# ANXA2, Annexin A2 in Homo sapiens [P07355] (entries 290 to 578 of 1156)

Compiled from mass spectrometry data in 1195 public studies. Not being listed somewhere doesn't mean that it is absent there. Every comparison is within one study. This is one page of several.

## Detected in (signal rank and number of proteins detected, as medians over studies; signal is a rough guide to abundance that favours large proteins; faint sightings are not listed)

  glomerulus | rank 26 of 1400 (5 studies, 18 to 39)
  bile duct | rank 36 of 2800 (2 studies, 11 to 61)
  dermis | rank 29 of 1800 (2 studies, 28 to 30)
  lymph node | rank 31 of 2000 (1 study)
  liver spheroids | rank 27 of 1500 (1 study)
  JHOC-5 cells | rank 58 of 6900 (2 studies, 34 to 83)
  monocyte-derived mature dendritic cells (Homo sapiens with Human alphaherpesvirus 2) | rank 44 of 3900 (1 study)
  skeletal muscle myotubes | rank 41 of 3300 (1 study)
  colon goblet cells | rank 59 of 6800 (1 study)
  urothelial tumor cells | rank 44 of 3700 (1 study)
  HCA2 fibroblasts | rank 32 of 2000 (1 study)
  IGROV1 cells | rank 52 of 5200 (1 study)
  Huh7 cells (Homo sapiens with Severe acute respiratory syndrome coronavirus 2) | rank 63 of 7600 (1 study)
  mature monocyte-derived dendritic cells (Homo sapiens with human herpesvirus 2) | rank 45 of 3800 (1 study)
  carotid artery | rank 26 of 1200 (2 studies, 7 to 44)
  lens capsule | rank 19 of 680 (2 studies, 16 to 22)
  mature monocyte-derived dendritic cells (Homo sapiens with human herpesvirus 1) | rank 45 of 3800 (1 study)
  endometrial organoids | rank 24 of 1100 (1 study)
  neuroblastoma cells | rank 21 of 800 (1 study)
  iris | rank 39 of 2800 (1 study)
  myospheres | rank 37 of 2500 (1 study)
  Burkitt lymphoma tumor | rank 52 of 4900 (1 study)
  maternal-fetal contact region | rank 26 of 1200 (1 study)
  buccal epithelial cells | rank 16 of 440 (1 study)
  glomeruli | rank 16 of 430 (3 studies, 14 to 39)
  intracellular in epithelial cells (Pseudomonas aeruginosa with Homo sapiens) | rank 50 of 4200 (1 study)
  CD4+ CAR-T cells | rank 55 of 5100 (1 study)
  stratum corneum | rank 33 of 1800 (2 studies, 14 to 52)
  colorectal tumor | rank 70 of 8000 (2 studies, 42 to 99)
  SW1463 cells | rank 73 of 8600 (1 study)
  SNU-C5 cells (Homo sapiens with Escherichia coli) | rank 76 of 9100 (1 study)
  intestinal organoids | rank 28 of 1200 (2 studies, 27 to 28)
  mammary gland | rank 25 of 950 (1 study)
  skin epidermis | rank 13 of 240 (1 study)
  CHP-212 cells | rank 37 of 1900 (1 study)
  MCF7 and T47D cells | rank 73 of 7400 (1 study)
  left atrium | rank 62 of 5300 (1 study)
  cervical squamous cell carcinoma cells | rank 68 of 6300 (1 study)
  iPSC-derived cardioids | rank 58 of 4600 (1 study)
  Huh7 cells (Homo sapiens with MERS coronavirus) | rank 71 of 6900 (1 study)
  SNU-C5 cells | rank 77 of 8000 (1 study)
  gastric tumor stroma | rank 34 of 1500 (1 study)
  H1299 cells | rank 74 of 7300 (3 studies, 49 to 86)
  prostate cancer organoids | rank 73 of 7100 (1 study)
  T cells | rank 55 of 4000 (5 studies, 32 to 150)
  Huh1 cells | rank 67 of 5900 (2 studies, 23 to 110)
  CHLA-266 cells | rank 46 of 2700 (1 study)
  right atrium | rank 64 of 5200 (2 studies, 47 to 81)
  mitral valve | rank 39 of 1900 (2 studies, 29 to 49)
  pheochromocytoma cells | rank 55 of 3600 (1 study)
  trophectoderm-like cells | rank 85 of 8600 (1 study)
  naive pluripotent stem cells | rank 60 of 4300 (1 study)
  olfactory bulb | rank 53 of 3300 (1 study)
  adrenal gland | rank 73 of 6300 (3 studies, 70 to 160)
  skull | rank 60 of 4200 (2 studies, 47 to 74)
  cervix | rank 20 of 460 (1 study)
  thrombus | rank 45 of 2300 (1 study)
  lymph | rank 15 of 250 (1 study)
  Ewing sarcoma cells | rank 82 of 7300 (1 study)
  1BR3-hTERT cells | rank 84 of 7400 (1 study)
  THP-1 cells (Homo sapiens with Mycobacterium marinum) | rank 54 of 3100 (1 study)
  pancreatic islets | rank 76 of 5800 (2 studies, 16 to 140)
  THP-1 macrophages | rank 69 of 4800 (8 studies, middle half 56 to 210)
  Huh7 cells (Homo sapiens with SARS coronavirus) | rank 80 of 6500 (1 study)
  iPSC-derived cardiomyocytes | rank 79 of 6200 (5 studies, 24 to 520)
  CD4+ T cells | rank 70 of 4800 (4 studies, 31 to 880)
  SUIT-2.028 cells | rank 42 of 1700 (1 study)
  embryo | rank 35 of 1200 (1 study)
  HK-2 cells | rank 69 of 4600 (2 studies, 9 to 130)
  pancreatic cancer cells | rank 82 of 6300 (3 studies, 11 to 100)
  OVSAHO cells | rank 74 of 5000 (1 study)
  SiHa cells | rank 40 of 1400 (1 study)
  MCF-7 cells | rank 73 of 4600 (23 studies, middle half 50 to 200)
  T47D cells | rank 79 of 5200 (6 studies, 27 to 430)
  Ewing sarcoma xenograft tumors (Homo sapiens with Mus musculus) | rank 83 of 5600 (1 study)
  thyroid | rank 50 of 1900 (3 studies, 15 to 88)
  pancreatic neuroendocrine neoplasm | rank 95 of 7000 (1 study)
  placenta | rank 51 of 2000 (2 studies, 24 to 78)
  cardiac microtissue | rank 66 of 3300 (1 study)
  bile | rank 52 of 2000 (2 studies, 45 to 59)
  OV231 cells | rank 98 of 7200 (1 study)
  ovary | rank 70 of 3600 (2 studies, 31 to 110)
  NCM460 cells | rank 43 of 1300 (1 study)
  HAP1 cells | rank 100 of 7100 (6 studies, 49 to 160)
  pancreas | rank 82 of 4500 (5 studies, 13 to 240)
  MEL202 R625G-DEG cells | rank 110 of 7900 (1 study)
  exocrine pancreas | rank 94 of 5800 (2 studies, 66 to 120)
  bronchoalveolar lavage fluid | rank 54 of 1900 (4 studies, 22 to 160)
  appendix | rank 57 of 2000 (1 study)
  tear fluid | rank 63 of 2400 (7 studies, 24 to 120)
  skull bone marrow | rank 86 of 4300 (1 study)
  LS174T cells | rank 100 of 6000 (1 study)
  BT-474 cells | rank 100 of 5800 (4 studies, 61 to 130)
  KM12C cells | rank 110 of 6800 (1 study)
  LM2 cells | rank 120 of 7400 (1 study)
  gastric tumor tissue immune cells | rank 57 of 1600 (1 study)
  BeWo b30 cells | rank 90 of 4000 (1 study)
  OMM2.3 cells | rank 82 of 3300 (1 study)
  tumor interstitial fluid | rank 68 of 2200 (1 study)
  coronary artery | rank 43 of 880 (1 study)
  leukemic stem/progenitor cells | rank 130 of 7800 (1 study)
  KM12SM cells | rank 120 of 6700 (1 study)
  CD34+ hematopoietic stem/progenitor cells | rank 120 of 7000 (1 study)
  spleen | rank 84 of 3200 (1 study)
  RD cells (Homo sapiens with Enterovirus A71) | rank 77 of 2600 (1 study)
  intestine | rank 77 of 2600 (1 study)
  kidney tubules | rank 110 of 5000 (1 study)
  CD8+ T cells | rank 76 of 2500 (2 studies, 54 to 99)
  A673 cells | rank 120 of 5900 (2 studies, 74 to 160)
  BE(2)-C cells | rank 120 of 5400 (2 studies, 54 to 180)
  Hep3B2.1-7 cells | rank 130 of 6600 (1 study)
  palmar fascia | rank 21 of 160 (1 study)
  naive B cells | rank 71 of 1800 (1 study)
  mobilized peripheral blood CD34+ cells | rank 150 of 8300 (1 study)
  chorionic villi | rank 58 of 1100 (2 studies, 13 to 100)
  Flp-In T-REx 293 cells | rank 160 of 8300 (1 study)
  induced neurons | rank 130 of 5900 (5 studies, 54 to 2200)
  saliva (microbial community with Homo sapiens) | rank 64 of 1400 (1 study)
  QBI-293 cells | rank 150 of 7000 (1 study)
  articular cartilage | rank 44 of 630 (3 studies, 24 to 48)
  kidney | rank 100 of 3200 (6 studies, 36 to 220)
  OV81.2 cells | rank 150 of 7200 (1 study)
  Patu-T cells | rank 96 of 2800 (1 study)
  hESC-derived organoids | rank 160 of 7200 (1 study)
  MM.1S cells | rank 140 of 5400 (3 studies, 110 to 260)
  iPSC-derived midbrain dopaminergic neurons | rank 150 of 6800 (2 studies, 89 to 220)
  tonsil | rank 87 of 2200 (1 study)
  gingival crevicular fluid (Homo sapiens with microbial community) | rank 93 of 2500 (1 study)
  OSU-CLL cells | rank 55 of 840 (1 study)
  293T cells | rank 170 of 7600 (1 study)
  urothelial cells (Homo sapiens with BK polyomavirus) | rank 170 of 7500 (1 study)
  lymph node perfusate | rank 75 of 1500 (1 study)
  U1 cells (Homo sapiens with Human immunodeficiency virus 1) | rank 160 of 6400 (1 study)
  urothelial cells | rank 170 of 7500 (1 study)
  hair shaft | rank 42 of 440 (3 studies, 39 to 72)
  293T cells (Homo sapiens with Severe acute respiratory syndrome coronavirus 2) | rank 180 of 7600 (1 study)
  skin tumor | rank 120 of 3500 (2 studies, 54 to 180)
  cardiac organoids | rank 120 of 3400 (1 study)
  BJ fibroblasts | rank 100 of 2500 (1 study)
  iPSC-derived microglia | rank 160 of 6500 (3 studies, 23 to 190)
  HFFF-TERT fibroblasts (Homo sapiens with human cytomegalovirus) | rank 150 of 5800 (1 study)
  dental plaque (microbial community with Homo sapiens) | rank 100 of 2500 (1 study)
  HCT-15 cells | rank 160 of 5900 (2 studies, 33 to 280)
  SEM cells | rank 180 of 8100 (1 study)
  endometrium | rank 130 of 4000 (1 study)
  left ventricle | rank 160 of 5600 (4 studies, 130 to 320)
  pelvis | rank 160 of 5400 (1 study)
  articular cartilage middle zone | rank 23 of 110 (1 study)
  vertebra | rank 170 of 5700 (1 study)
  prostate | rank 110 of 2500 (3 studies, 50 to 150)
  bone marrow plasma cells | rank 140 of 3900 (1 study)
  hCMEC/D3 cells | rank 170 of 5500 (2 studies, 10 to 340)
  IMR-90 cells | rank 200 of 7500 (1 study)
  peripheral blood mononuclear cells | rank 140 of 3700 (2 studies, 60 to 230)
  iPSC-derived podocytes | rank 140 of 3400 (1 study)
  ACH-3P cells | rank 130 of 2600 (1 study)
  T-REx-293 cells | rank 240 of 8900 (1 study)
  myocardium | rank 130 of 2800 (1 study)
  K562 cells | rank 200 of 6500 (18 studies, middle half 120 to 230)
  acute myeloid leukemia cells | rank 160 of 4300 (1 study)
  umbilical artery | rank 56 of 500 (1 study)
  SH-SY5Y cells | rank 200 of 6500 (13 studies, middle half 160 to 450)
  urinary bladder | rank 140 of 3100 (2 studies, 55 to 230)
  stem cell-derived islets | rank 180 of 4700 (1 study)
  left ventricle myocardium | rank 110 of 1800 (2 studies, 80 to 140)
  iPSC-derived midbrain progenitor cells | rank 220 of 6700 (1 study)
  HMy2.C1R cells | rank 230 of 7700 (1 study)
  seminal vesicle | rank 110 of 1800 (1 study)
  pluripotent stem cells | rank 200 of 5600 (1 study)
  pancreatic β-like cell spheroids | rank 130 of 2400 (1 study)
  rectal cancer | rank 180 of 4000 (1 study)
  MV4-11 cells | rank 210 of 5500 (4 studies, 59 to 430)
  bone marrow | rank 180 of 3800 (2 studies, 160 to 200)
  nucleus pulposus | rank 31 of 120 (1 study)
  stool microbiome (microbial community with Homo sapiens) | rank 78 of 720 (1 study)
  heart left ventricle | rank 190 of 4300 (4 studies, 180 to 1300)
  C-33 A cells | rank 110 of 1400 (1 study)
  vertebra bone marrow | rank 220 of 5400 (1 study)
  cerebral organoids | rank 240 of 6500 (4 studies, 91 to 540)
  RPMI-8226 cells | rank 200 of 4500 (2 studies, 150 to 260)
  kidney stone | rank 61 of 400 (1 study)
  MEG-01 cells | rank 260 of 7300 (2 studies, 140 to 380)
  renal proximal tubular epithelial cells | rank 270 of 7500 (1 study)
  SK-BR-3 cells | rank 230 of 5700 (2 studies, 130 to 330)
  cortical organoids | rank 210 of 4800 (3 studies, 210 to 360)
  annulus fibrosus | rank 31 of 100 (1 study)
  786-O cells | rank 100 of 1100 (2 studies, 7 to 200)
  brainstem | rank 200 of 4000 (1 study)
  articular cartilage superficial zone | rank 35 of 120 (1 study)
  articular cartilage deep zone | rank 32 of 99 (1 study)
  amniotic fluid | rank 130 of 1700 (2 studies, 120 to 150)
  lymphoblastoid cells | rank 190 of 3600 (2 studies, 170 to 220)
  brainstem organoids | rank 180 of 3000 (1 study)
  LNCaP-abl cells | rank 140 of 1900 (1 study)
  gingival crevicular fluid | rank 98 of 880 (1 study)
  GSC456 glioblastoma stem cells | rank 280 of 7000 (1 study)
  medulloblastoma tumor | rank 310 of 8300 (1 study)
  THP-1 cells | rank 260 of 5900 (10 studies, middle half 150 to 540)
  vertebral bone | rank 65 of 360 (1 study)
  soleus muscle | rank 210 of 3600 (1 study)
  heart | rank 190 of 3100 (4 studies, 130 to 240)
  AMO-1 cells | rank 250 of 5300 (1 study)
  H460 cells | rank 280 of 6500 (1 study)
  renal proximal tubular epithelial cells (Homo sapiens with BK polyomavirus) | rank 310 of 7500 (1 study)
  pelvis bone marrow | rank 270 of 5500 (1 study)
  T-ALL cells | rank 320 of 7500 (1 study)
  HEK293 cells | rank 310 of 6800 (25 studies, middle half 160 to 480)
  OCI cells | rank 200 of 2900 (1 study)
  jaw bone | rank 52 of 190 (1 study)
  mural thrombus | rank 160 of 1700 (1 study)
  saliva | rank 110 of 770 (5 studies, 38 to 260)
  skeletal muscle fibers | rank 170 of 2000 (6 studies, 60 to 220)
  liver | rank 270 of 4700 (15 studies, middle half 170 to 480)
  Huh7 xenograft tumor (Homo sapiens with Mus musculus) | rank 260 of 4400 (1 study)
  HFFF-TERT fibroblasts | rank 340 of 6900 (2 studies, 320 to 360)
  interventricular septum | rank 310 of 5400 (1 study)
  tooth dentine | rank 46 of 120 (1 study)
  iPS cells | rank 250 of 3400 (5 studies, 26 to 300)
  HFFF-TERT fibroblasts (Homo sapiens with Vaccinia virus) | rank 360 of 6900 (2 studies, 330 to 390)
  LP-1 cells | rank 400 of 8100 (1 study)
  B cells | rank 240 of 2900 (3 studies, 140 to 350)
  HEK293T cells | rank 340 of 5700 (30 studies, middle half 270 to 490)
  T2 cells | rank 310 of 4700 (1 study)
  vertebral bone marrow | rank 130 of 760 (1 study)
  iPSC-derived cortical neurons | rank 340 of 5500 (2 studies, 310 to 380)
  HaCaT cells (Homo sapiens with Human alphaherpesvirus 1) | rank 360 of 5800 (1 study)
  iPSC-derived neural cells | rank 430 of 8300 (1 study)
  AML cells | rank 360 of 5700 (3 studies, 130 to 490)
  stem cell-derived cardiomyocyte aggregates | rank 300 of 4000 (1 study)
  induced pluripotent stem cells | rank 420 of 7300 (13 studies, middle half 260 to 560)
  CA1 region of hippocampus | rank 350 of 5300 (1 study)
  retina | rank 310 of 4100 (2 studies, 180 to 440)
  D283 Med cells | rank 480 of 9600 (1 study)
  kidney organoids | rank 290 of 3500 (1 study)
  cerebral arteries | rank 100 of 430 (1 study)
  wound fluid | rank 140 of 750 (1 study)
  chronic lymphocytic leukemia cells | rank 320 of 4000 (2 studies, 140 to 500)
  MOLM-13 cells | rank 390 of 5800 (2 studies, 180 to 600)
  kidney cortex | rank 280 of 3100 (3 studies, 160 to 340)
  THP-1 macrophages (Homo sapiens with Vaccinia virus) | rank 440 of 7200 (1 study)
  prostate tumor xenograft | rank 200 of 1500 (1 study)
  skeletal muscle | rank 240 of 2100 (14 studies, middle half 170 to 270)
  gut microbiome (microbial community with Homo sapiens) | rank 150 of 790 (1 study)
  medulloblastoma | rank 460 of 7700 (2 studies, 290 to 630)
  brain capillary | rank 110 of 390 (1 study)
  NBL-S cells | rank 350 of 3900 (1 study)
  hippocampus | rank 370 of 4200 (3 studies, 370 to 500)
  Purkinje cells | rank 340 of 3400 (1 study)
  white blood cells | rank 270 of 2100 (2 studies, 240 to 300)
  urine | rank 270 of 2000 (7 studies, 36 to 620)
  type 1 skeletal muscle fibers | rank 260 of 1900 (1 study)
  sputum | rank 140 of 490 (2 studies, 120 to 150)
  feces | rank 150 of 610 (1 study)
  LGG275 astrocytoma cells | rank 460 of 5300 (1 study)
  U937 cells | rank 470 of 5400 (4 studies, 82 to 890)
  stool | rank 120 of 370 (1 study)
  prefrontal cortex | rank 460 of 5100 (2 studies, 280 to 650)
  OPM-2 cells | rank 590 of 8100 (1 study)
  differentiated neural progenitor cells | rank 520 of 5900 (1 study)
  substantia nigra | rank 480 of 4800 (3 studies, 350 to 710)
  Flp-In 293 cells | rank 600 of 7700 (1 study)
  sperm | rank 360 of 2600 (7 studies, 180 to 1400)
  decidua | rank 300 of 1900 (1 study)
  neutrophils | rank 360 of 2700 (2 studies, 110 to 620)
  RT-112 cells | rank 370 of 2600 (2 studies, 28 to 700)
  neural stem cells | rank 660 of 8400 (2 studies, 47 to 1300)
  MCF7-TR cells | rank 260 of 1300 (1 study)
  white matter | rank 370 of 2500 (4 studies, 120 to 760)
  iPSC-derived cardiomyocyte differentiation culture | rank 490 of 4400 (1 study)
  brain organoids (Homo sapiens with Oropouche virus) | rank 540 of 5200 (1 study)
  MO3.13 cells | rank 320 of 1800 (2 studies, 130 to 510)
  medulla oblongata | rank 400 of 2900 (1 study)
  synovial fluid | rank 170 of 490 (1 study)
  perirhinal cortex | rank 550 of 4900 (1 study)
  HEK293T cells (Homo sapiens with Human immunodeficiency virus 1) | rank 240 of 890 (1 study)
  drain fluid | rank 310 of 1500 (1 study)
  HEK293T cells (Homo sapiens with Human immunodeficiency virus 2) | rank 230 of 820 (1 study)
  type 2 skeletal muscle fibers | rank 360 of 1900 (1 study)
  Merkel cell carcinoma xenograft tumor (Homo sapiens with Mus musculus) | rank 870 of 11000 (1 study)
  WM989-A6-G3 cells | rank 140 of 280 (1 study)
  exhaled breath condensate | rank 150 of 270 (1 study)
  fibroblasts (Homo sapiens with Human betaherpesvirus 5) | rank 730 of 6900 (1 study)
  primary hepatocytes | rank 650 of 5400 (2 studies, 240 to 1100)
  Ramos cells | rank 620 of 4500 (3 studies, 460 to 2500)
  testis | rank 410 of 2000 (1 study)
  NALM-6 cells | rank 830 of 8100 (1 study)
  A2780 cells | rank 820 of 7300 (3 studies, 300 to 980)
  iPSC-derived neuronal cells | rank 840 of 7600 (1 study)
  entorhinal cortex | rank 670 of 4800 (1 study)